## Proteome of small extracellular vesicles from unfertilized chicken egg yolk (1 to 246 of 493)

Yolk was drawn from unfertilized hen eggs, diluted in buffer, cleared of cells, debris and large vesicles by stepwise centrifugation and filtration, and small extracellular vesicles were pelleted by ultracentrifugation. Chicken yolk is built largely from liver-made precursors carried in the hen's blood, mainly vitellogenins (cleaved into lipovitellins and phosvitin) and very-low-density lipoproteins, together with serum proteins and maternal IgY antibodies taken up by the growing oocyte.

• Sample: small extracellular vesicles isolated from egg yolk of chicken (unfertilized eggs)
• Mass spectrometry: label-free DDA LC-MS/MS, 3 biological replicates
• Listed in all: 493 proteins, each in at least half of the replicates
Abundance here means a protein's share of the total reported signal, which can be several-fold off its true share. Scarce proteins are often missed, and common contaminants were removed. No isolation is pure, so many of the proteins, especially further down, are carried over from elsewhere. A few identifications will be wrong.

ALB (Albumin) [A0A1D5NW68]: 170000 ppm; VTG2 (Phosvitin) [F1NFL6]: 170000 ppm; APOB (Apolipoprotein B) [F1NV02]: 150000 ppm; VTG3 (Phosvitin) [A0A3Q2U347]: 75000 ppm; VTG1 (Phosvitin) [A0A1D5NUW2]: 58000 ppm; C3 (Complement C3(predicted)) [A0A1D5P9F9]: 44000 ppm; P02659 (Apovitellenin-1): 43000 ppm; LOC107051274 (Ig-like domain-containing protein) [A0A3Q2UAA5]: 32000 ppm; TF (Ovotransferrin) [E1BQC2]: 23000 ppm; A2ML4 (Alpha-2-macroglobulin-like 1 (Fragment)(predicted)) [F1NK40]: 18000 ppm; APOA1 (Apolipoprotein A-I) [P08250]: 17000 ppm; LOC107053122 (Capsid protein p27, alternate cleaved 1) [A0A3Q3AEI2]: 15000 ppm; A0A3Q2U474 (Ig-like domain-containing protein): 15000 ppm; P20763 (Ig lambda chain C region): 14000 ppm; CTSEAL (CathepsinE-A-like protein) [E1C897]: 11000 ppm.
A0A3Q3A2R2 (Ig-like domain-containing protein): 8100 ppm; PIT54 (PIT 54(predicted)) [A0A1L1S0P1]: 6400 ppm; A0A3Q2U5M8 (Ig-like domain-containing protein): 5400 ppm; P02752 (Riboflavin-binding protein): 5100 ppm; APOH (Apolipoprotein H) [A0A1D5PNU2]: 5000 ppm; C4A (C4a anaphylatoxin) [A0A1D5PU94]: 4800 ppm; CFH (Complement factor H (Fragment)(predicted)) [A0A3Q2TRY3]: 4600 ppm; A0A3Q2TTN1 (Ig-like domain-containing protein): 4600 ppm; F2 (Activation peptide fragment 1) [F1NXV6]: 4500 ppm; PLG (Plasminogen) [F1NWX6]: 4200 ppm; A0A3Q3ARD4 (Ig-like domain-containing protein): 4000 ppm; A0A3Q2U287 (Ig-like domain-containing protein): 3500 ppm; LOC429249 (IgGFc-binding protein (Fragment)(predicted)) [A0A1D5P6F4]: 3400 ppm; A0A3Q2UCM5 (Ig-like domain-containing protein): 3100 ppm; A0A3Q2TYH6 (Ig-like domain-containing protein): 2800 ppm.
ogchi (Alpha-1-acid glycoprotein) [Q8JIG5]: 2500 ppm; A0A3Q2U9M3 (Ig-like domain-containing protein): 2400 ppm; FGB (Fibrinogen beta chain) [F1NUL9]: 2300 ppm; A0A3Q2TZ57 (Ig-like domain-containing protein): 2200 ppm; A0A3Q2TTU9 (Ig-like domain-containing protein): 2100 ppm; A0A3Q2UFX8 (Ig-like domain-containing protein): 1900 ppm; VTN (SMB domain-containing protein) [E1C7A7]: 1900 ppm; AHSG (Alpha 2-HS glycoprotein(predicted)) [E1BZE1]: 1900 ppm; FGG (Fibrinogen C-terminal domain-containing protein) [E1BV78]: 1800 ppm; A0A3Q3ANZ2 (Alpha-2-macroglobulin-like protein 1(predicted)): 1700 ppm; CLTC (Clathrin heavy chain) [F1NW23]: 1600 ppm; F1NI07 (Insulin like growth factor binding protein acid labile subunit): 1500 ppm; LOC776376 (Ig-like domain-containing protein) [A0A1D5PW77]: 1500 ppm; C5 (Complement C5(predicted)) [A0A1D5PD98]: 1400 ppm; UBB (Polyubiquitin-B) [A0A1D5P546]: 1300 ppm.
A0A3Q2U3J4 (CCHC-type domain-containing protein(predicted)): 1300 ppm; A0A3Q2U8E0 (Ig-like domain-containing protein): 1300 ppm; LOC395381 (Mucin-5B(predicted)) [F1NZY2]: 1200 ppm; CP (Ceruloplasmin) [A0A3Q3B296]: 1200 ppm; A0A3Q2U8X8 (Ig-like domain-containing protein): 1100 ppm; TTR (Transthyretin) [A0A1I7Q422]: 1100 ppm; APOC3 (Apolipoprotein C-III) [A0A1D5PK48]: 1100 ppm; GC (Gc-globulin) [F1NVF3]: 1100 ppm; FGA (Fibrinogen alpha chain) [P14448]: 1000 ppm; A0A3Q2UGD4 (Ig-like domain-containing protein): 1000 ppm; ITIH2 (Inter-alpha inhibitor heavy chain 2(predicted)) [F1NIU3]: 1000 ppm; MFGE8 (Lactadherin) [E1C0K5]: 900 ppm; C8A (Complement C8 alpha chain(predicted)) [F1NJU5]: 860 ppm; AGT (Angiotensin 1-10) [F1NDH2]: 860 ppm; F10 (Coagulation factor X) [P25155]: 790 ppm.
A0A3Q2UDC8 (Ig-like domain-containing protein): 790 ppm; A0A3Q2UFX5 (Ig-like domain-containing protein): 790 ppm; A0A3Q2U8K0 (Alpha-2-macroglobulin-like protein 1(predicted)): 780 ppm; P02789 (Ovotransferrin): 740 ppm; A0A3Q2TUE5 (Ig-like domain-containing protein): 730 ppm; C8B (Complement component 8 subunit beta) [E1C7C1]: 720 ppm; A0A3Q2UAE7 (Ig-like domain-containing protein): 680 ppm; FN1 (Fibronectin) [P11722]: 650 ppm; CTSA (Carboxypeptidase) [A0A1L1RKJ5]: 590 ppm; LOC420039 (IF rod domain-containing protein) [A0A1D5PMQ5]: 530 ppm; A0A3Q3AGK3 (Ig-like domain-containing protein): 520 ppm; PCYOX1 (Prenylcys_lyase domain-containing protein) [F1NYT7]: 520 ppm; CLEC3B (Tetranectin) [Q9DDD4]: 520 ppm; F1NEQ4 (A2M_recep domain-containing protein): 510 ppm; KRT75L4 (IF rod domain-containing protein) [A0A1L1RKR4]: 500 ppm.
C8G (Lipocln_cytosolic_FA-bd_dom domain-containing protein) [A0A1D5PEY8]: 490 ppm; A0A3Q2U1A2 (Ig-like domain-containing protein): 480 ppm; CFD (Peptidase S1 domain-containing protein) [A0A3Q2TVA9]: 460 ppm; A0A3Q2TUE3 (Ig-like domain-containing protein): 460 ppm; SERPIND1 (SERPIN domain-containing protein) [A0A1D5PLZ2]: 450 ppm; GPX3 (Glutathione peroxidase(predicted)) [F1NPJ8]: 440 ppm; A0A3Q2TX27 (Ig-like domain-containing protein): 440 ppm; P20740 (Ovostatin): 410 ppm; GSN (Gelsolin) [O93510]: 410 ppm; A0A3Q2U7L8 (Ig-like domain-containing protein): 410 ppm; LOC428593 (Plasminogen) [R4GMH5]: 390 ppm; ANXA6 (Annexin) [A0A1D5PY67]: 390 ppm; A0A3Q2U3K4 (Ig-like domain-containing protein): 380 ppm; AMBP (Alpha-1-microglobulin) [A0A1D5PU00]: 380 ppm; C4 (C4a anaphylatoxin) [A0A1D5P5V5]: 380 ppm.
HSPA8 (Heat shock cognate 71 kDa protein) [A0A1D5PFJ6]: 370 ppm; GNS (N-acetylglucosamine-6-sulfatase) [F1NI04]: 370 ppm; P01875 (Ig mu chain C region): 360 ppm; P01005 (Ovomucoid): 360 ppm; A0A3Q2UPH3 (Ig-like domain-containing protein): 360 ppm; ITIH3 (Inter-alpha-trypsin inhibitor heavy chain 3(predicted)) [A0A1D5NXA6]: 340 ppm; PKLR (Pyruvate kinase) [F1NW43]: 330 ppm; A0A3Q2UH03 (Ig-like domain-containing protein): 330 ppm; A0A3Q2UF48 (Peptidase S1 domain-containing protein): 330 ppm; A0A3Q2TWQ7 (VWFD domain-containing protein): 320 ppm; A0A3Q3B2L3 (Alpha-2-macroglobulin-like protein 1(predicted)): 320 ppm; F9 (Christmas factor) [F1NWP1]: 310 ppm; C7 (Complement component 7(predicted)) [E1C6U2]: 310 ppm; LOC100858647 (Putative LOC102086700(predicted)) [A0A3Q2U3V9]: 300 ppm; F1NA58 (Calponin-homology (CH) domain-containing protein): 300 ppm.
VNN1 (CN hydrolase domain-containing protein) [A0A1D5PEU7]: 300 ppm; ITM2A (Integral membrane protein 2) [F1P4X6]: 290 ppm; UBE2N (UBC core domain-containing protein) [A0A1L1RY95]: 290 ppm; ATRN (Attractin(predicted)) [F1P2W2]: 280 ppm; APOA4 (Apolipoprotein AIV(predicted)) [F6UW59]: 280 ppm; PROS1 (Vitamin K-dependent protein S) [A0A3Q2U504]: 280 ppm; HRG (Histidine-rich glycoprotein(predicted)) [F1NL38]: 280 ppm; LOC422926 (Protein NYNRIN(predicted)) [C7ACT2]: 270 ppm; A0A3Q3AIA0 (Ig-like domain-containing protein): 270 ppm; CLTB (Clathrin light chain) [A0A1D5PJ40]: 260 ppm; C6 (Sixth complement component) [B8ZX71]: 240 ppm; LOC430303 (Prolow-density lipoprotein receptor-related protein 1-like(predicted)) [F1NCJ5]: 240 ppm; A0A3Q2U3J7 (Capsid protein p27, alternate cleaved 1): 240 ppm; VLDLR (Very low-density lipoprotein receptor) [P98165]: 240 ppm; A0A3Q2UFU8 (Ig-like domain-containing protein): 230 ppm.
A0A3Q2TZD6 (Ig-like domain-containing protein): 220 ppm; SPIA4 (SERPIN domain-containing protein) [E1BS56]: 220 ppm; ATP1A1 (Sodium/potassium-transporting ATPase subunit alpha) [A0A1D5PU80]: 220 ppm; A0A3Q2U775 (Ig-like domain-containing protein): 210 ppm; F12 (HGF activator(predicted)) [E1BZN8]: 210 ppm; A0A3Q2UHF7 (A2M_recep domain-containing protein): 200 ppm; LSS (Terpene cyclase/mutase family member) [A0A1D5PDR0]: 200 ppm; GPLD1 (Glycosyl-phosphatidylinositol-specific phospholipase D) [A0A1D5PHH6]: 200 ppm; PROC (Anticoagulant protein C(predicted)) [F1NGY6]: 200 ppm; GAL9 (Gallinacin-9) [Q6QLR1]: 190 ppm; CFI (Complement factor I(predicted)) [F1NF64]: 190 ppm; A0A3Q3AV59 (Ig-like domain-containing protein): 190 ppm; RBP4 (Retinol-binding protein 4) [P41263]: 190 ppm; LOC419851 (Complement regulatory soluble protein(predicted)) [F1P2M6]: 180 ppm; LRRN4 (Fibronectin type-III domain-containing protein) [F1NPG4]: 180 ppm.
SERPINC1 (Antithrombin-III) [F1NLP7]: 180 ppm; LOC100857892 (NIDO domain-containing protein) [A0A1D5PV66]: 170 ppm; SERPINB14 (Ovalbumin) [P01012]: 160 ppm; A0A1D5P2X2 (Alpha-2-macroglobulin-like protein 1(predicted)): 160 ppm; FAM234A (Family with sequence similarity 234 member A(predicted)) [A0A1D5P6S9]: 150 ppm; A0A3Q2U540 (Ig-like domain-containing protein): 150 ppm; NPC2 (Epididymal secretory protein E1) [F1N9N4]: 150 ppm; LBP (Lipopolysaccharide-binding protein) [F1NXX9]: 150 ppm; CPB2 (Peptidase_M14 domain-containing protein) [F1NXB6]: 140 ppm; PTGFRN (Prostaglandin F2 receptor inhibitor(predicted)) [F1NTD7]: 130 ppm; P53478 (Actin, cytoplasmic type 5): 130 ppm; F5 (Coagulation factor V(predicted)) [A0A1D5P5L2]: 130 ppm; SERPINF1 (SERPIN domain-containing protein) [E1C7H6]: 130 ppm; LOC101750889 (LRRCT domain-containing protein) [A0A3Q2U3X0]: 130 ppm; MST1 (Hepatocyte growth factor-like/macrophage stimulating protein(predicted)) [E1C8A1]: 120 ppm.
WWP1 (E3 ubiquitin-protein ligase) [Q5F372]: 120 ppm; ENO1 (Alpha-enolase) [P51913]: 120 ppm; LOC423629 (Putative LOC102098019(predicted)) [A0A3Q2UGF7]: 120 ppm; LOC112529929 (IF rod domain-containing protein) [A0A1D5PQ92]: 120 ppm; LOC101748084 (DUF3421 domain-containing protein(predicted)) [A0A3Q3APB3]: 110 ppm; A0A3Q2UCH6 (Ig-like domain-containing protein): 110 ppm; P81475 (Complement factor B-like protease): 110 ppm; A0A3Q2UDA5 (Ig-like domain-containing protein): 100 ppm; NELL2 (Protein NEL(predicted)) [A0A1D5PMA3]: 100 ppm; PGLYRP2 (Peptidoglycan recognition protein L(predicted)) [A0A1L1RRT4]: 100 ppm; APOF (Apolipoprotein F(predicted)) [A0A3Q3AG70]: 100 ppm; TPP1 (Tripeptidyl aminopeptidase) [A0A1D5P1E1]: 100 ppm; SERPINA10 (SERPIN domain-containing protein) [F1NPN3]: 98 ppm; TENP (Protein TENP) [O42273]: 92 ppm; LDHB (L-lactate dehydrogenase B chain) [P00337]: 91 ppm.
FETUB (Fetuin B(predicted)) [F1NHT5]: 90 ppm; SOD3 (Sod_Cu domain-containing protein) [F1NHI4]: 87 ppm; A0A3Q2U5V5 (Ig-like domain-containing protein): 85 ppm; WBP2NL (GRAM domain-containing protein) [F1NGS2]: 83 ppm; SLC15A1 (Peptide transporter PEPT1) [F1P0K5]: 80 ppm; FBLN1 (Fibulin-1) [A0A1L1RU28]: 77 ppm; PLTP (Phospholipid transfer protein(predicted)) [A0A3Q2UBA5]: 76 ppm; LOC426820 (Deleted in malignant brain tumors 1(predicted)) [A0A1L1RQK6]: 75 ppm; PDCD6IP (BRO1 domain-containing protein) [A0A1D5PLK6]: 75 ppm; ANPEP (Aminopeptidase Ey) [O57579]: 73 ppm; A0A1D5PCD2 (A2M_recep domain-containing protein): 72 ppm; MYOC (Myocilin) [F1NJM9]: 70 ppm; WBP2 (GRAM domain-containing protein) [E1BVI4]: 68 ppm; TMEM59 (Transmembrane protein 59(predicted)) [Q5ZLJ8]: 68 ppm; A0A3Q2TY60 (Ig-like domain-containing protein): 67 ppm.
SCCPDH (Sacchrp_dh_NADP domain-containing protein) [Q5ZMK3]: 67 ppm; F1NSD3 (Ig-like domain-containing protein): 65 ppm; CPN2 (LRRCT domain-containing protein) [R4GG01]: 64 ppm; A0A3Q2ULW0 (Alpha-2-macroglobulin-like protein 1(predicted)): 63 ppm; TSPAN6 (Tetraspanin) [E1C857]: 60 ppm; GPIHBP1 (UPAR/Ly6 domain-containing protein) [A0A1L1RYU0]: 59 ppm; ZP2 (ZP domain-containing protein) [F1NNU1]: 58 ppm; DMBT1L (EW135(predicted)) [A0A1L1RWP3]: 55 ppm; CLTCL1 (Clathrin heavy chain) [A0A1D5P650]: 55 ppm; Q03696 (Neuronal-glial cell adhesion molecule): 54 ppm; A0A3Q2U0T0 (IgGFc_binding domain-containing protein): 54 ppm; DAB2 (PID domain-containing protein) [E1C8Z9]: 54 ppm; OVALX (SERPIN domain-containing protein) [A0A1D5PI58]: 53 ppm; CD9 (Tetraspanin) [Q9IBC9]: 52 ppm; MAN2B2 (Alpha-mannosidase) [F1NQF6]: 52 ppm.
CAPN5 (Calpain 5(predicted)) [A0A1D5PFI2]: 51 ppm; TPTE (Phosphatidylinositol-3,4,5-trisphosphate 3-phosphatase) [A0A3Q2UA92]: 50 ppm; C4BPA (Complement regulatory membrane protein(predicted)) [F1P3M9]: 50 ppm; NRP1 (Neuropilin-1) [P79795]: 50 ppm; SPIA5 (SERPIN domain-containing protein) [E1C206]: 50 ppm; AP2A2 (AP-2 complex subunit alpha) [A0A3Q3AZZ3]: 48 ppm; KNG1 (Kininogen 1(predicted)) [A0A1L1RNR4]: 48 ppm; TFRC (Transferrin receptor protein 1) [Q90997]: 46 ppm; APLP2 (A4_EXTRA domain-containing protein(predicted)) [A0A1D5PLD7]: 46 ppm; SNX3 (PX domain-containing protein) [Q5ZIA3]: 46 ppm; RAB7A (Ras-related protein Rab-7a(predicted)) [E1C0F3]: 46 ppm; IL6ST (Glycoprotein 130(predicted)) [A0A1D5PMY8]: 46 ppm; COMP (Thrombospondin 4(predicted)) [E1C8N1]: 45 ppm; gallin_2 (Gallin protein) [D5GR58]: 44 ppm; GGH (Folate gamma-glutamyl hydrolase) [A0A1D5P167]: 44 ppm.
GAPDH (Glyceraldehyde-3-phosphate dehydrogenase) [P00356]: 44 ppm; ELMOD1 (ELMO domain-containing protein) [E1C0P7]: 42 ppm; SCPEP1 (Carboxypeptidase) [Q5F3W4]: 39 ppm; A0A3Q2TYK0 (Alpha-2-macroglobulin-like protein 1(predicted)): 38 ppm; SPP2 (Secreted phosphoprotein 2) [F1P4U3]: 38 ppm; MBL (Mannose-binding protein) [Q98TA4]: 38 ppm; TCN2 (DUF4430 domain-containing protein) [A0A3Q2U8Y5]: 37 ppm; RAB1B (Ras-related protein Rab-1A(predicted)) [A0A1D5PE33]: 36 ppm; CLTA (Clathrin light chain) [Q5ZHR7]: 36 ppm; LOC378902 (Apo-1 antigen) [F1P1H0]: 34 ppm; LUM (Lumican) [P51890]: 34 ppm; NDFIP1 (Nedd4 family interacting protein 1(predicted)) [A0A1D5PYN1]: 34 ppm; MOV10 (Putative helicase MOV-10) [Q5ZKD7]: 34 ppm; IL1RAP (Interleukin 1 receptor accessory protein(predicted)) [A0A3Q3AQZ8]: 33 ppm; SLC2A14 (MFS domain-containing protein) [F1NTJ1]: 33 ppm.
CST3 (Cystatin domain-containing protein) [R4GLT1]: 33 ppm; RAB5C (Ras-related protein Rab-5C) [Q98932]: 31 ppm; PLEKHB2 (Pleckstrin homology domain-containing family B member 2) [A0A3Q2U856]: 30 ppm; GNB1 (WD_REPEATS_REGION domain-containing protein) [F1NLV4]: 30 ppm; LTA4H (Leukotriene A(4) hydrolase) [A0A1D5PAE8]: 30 ppm; SERINC3 (Serine incorporator 3(predicted)) [F1P1I4]: 30 ppm; A0A3Q2U324 (A2M domain-containing protein): 30 ppm; PSAP (Prosaposin) [A0A1D5PAE3]: 29 ppm; COL12A1 (Collagen alpha-1(XII) chain) [P13944]: 28 ppm; ANXA5 (Annexin A5) [P17153]: 27 ppm; A0A3Q2U3M6 (Integrase): 27 ppm; LCAT (Phosphatidylcholine-sterol acyltransferase) [R4GM71]: 26 ppm; GDI1 (Rab GDP dissociation inhibitor) [F1NCZ2]: 26 ppm; A0A3Q2UAW0 (Ig-like domain-containing protein): 26 ppm; CNTFR (Ciliary neurotrophic factor receptor subunit alpha) [A0A3Q2UIS1]: 26 ppm.
PPIA (Peptidyl-prolyl cis-trans isomerase) [D0EKR3]: 25 ppm; AKR1B1 (Aldo_ket_red domain-containing protein) [F1NT57]: 25 ppm; EEF1A1 (Elongation factor 1-alpha) [A0A1L1RRR1]: 25 ppm; CAPN6 (Calpain catalytic domain-containing protein) [E1C312]: 23 ppm; SLC5A6 (Solute carrier family 5 member 6(predicted)) [A0A1D5PFU3]: 23 ppm; YWHAE (14-3-3 protein epsilon) [Q5ZMT0]: 23 ppm.

The most abundant proteins are classic yolk constituents: vitellogenin-derived phosvitin, apolipoprotein B, apovitellenin-1, serum albumin, ovotransferrin and many immunoglobulin chains, along with complement and clotting factors. This suggests that yolk lipoprotein particles and blood-derived plasma proteins co-pellet with the vesicles, so the list reflects yolk composition as much as vesicle cargo. Typical vesicle-associated proteins such as clathrin heavy chain, ubiquitin, tubulin and a tetraspanin are present but at much lower levels. Values are percentage shares of total protein intensity, not absolute amounts.